== Escherichia coli Probable dimethyl sulfoxide reductase chain YnfF (ynfF) [P77783] ==

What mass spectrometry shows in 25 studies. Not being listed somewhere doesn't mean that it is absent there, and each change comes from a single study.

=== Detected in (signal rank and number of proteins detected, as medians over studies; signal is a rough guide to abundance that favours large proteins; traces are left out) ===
* cultured cells — rank 860 of 2000 (20 studies, middle half 510 to 1000)
* cultured cells (Escherichia coli with Eggerthella lenta) — rank 720 of 1300 (1 study)
* cultured cells (Escherichia coli with Escherichia phage hildybeyeler) — rank 1300 of 2400 (1 study)
* biofilm — rank 1700 of 2400 (1 study)

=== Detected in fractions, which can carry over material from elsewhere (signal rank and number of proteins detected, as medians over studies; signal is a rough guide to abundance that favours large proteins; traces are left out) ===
* cultured cells, Tris/Triton X-100-soluble fraction — rank 110 of 820 (1 study)
* cultured cells, inclusion bodies — rank 220 of 1100 (1 study)
* cultured cells, insoluble fraction — rank 290 of 1900 (1 study)

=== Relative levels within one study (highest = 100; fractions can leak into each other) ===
* fractions of cultured cells: Tris/Triton X-100-soluble fraction 100, Tris/SDS-soluble fraction 16, Tris-soluble fraction 1

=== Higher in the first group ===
* early stationary phase vs exponential phase, in Escherichia coli K-12 DH5α cells grown in M9LB medium: 3x (n=3)

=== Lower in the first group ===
* dnaKJ deletion vs wild type, in Escherichia coli MG1655 cells grown in LB: 1.8x (n=2)
* fur deletion vs wild type, anaerobic growth, in uropathogenic Escherichia coli CFT073 cells grown in MOPS glucose minimal medium: 650x (n=3)
* aerobic vs anaerobic growth, wild type, in uropathogenic Escherichia coli CFT073 cells grown in MOPS glucose minimal medium: 740x (n=3)
* fur deletion vs wild type, anaerobic growth, in Escherichia coli K-12 MG1655 cells grown in MOPS glucose minimal medium: 170x (n=3)
* aerobic vs anaerobic growth, wild type, in Escherichia coli K-12 MG1655 cells grown in MOPS glucose minimal medium: 3800x (n=3)
* 90 min outgrowth vs stationary phase (0 min), in Escherichia coli K-12 cells growing in LB: 3.3x (n=2)
* Resc4 expression vs natural metC expression, in soluble fraction of E. coli delta metC cells grown in minimal medium to stationary phase: quantified only in metC soluble (n=3)

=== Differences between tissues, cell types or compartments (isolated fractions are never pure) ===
* Tris/Triton X-100-soluble fraction vs Tris-soluble fraction, in Escherichia coli K-12 MG1655 cells grown in LB to early stationary phase: 260x higher (n=3)
* Tris/SDS-soluble fraction vs Tris-soluble fraction, in Escherichia coli K-12 MG1655 cells grown in LB to early stationary phase: 20x higher (n=3)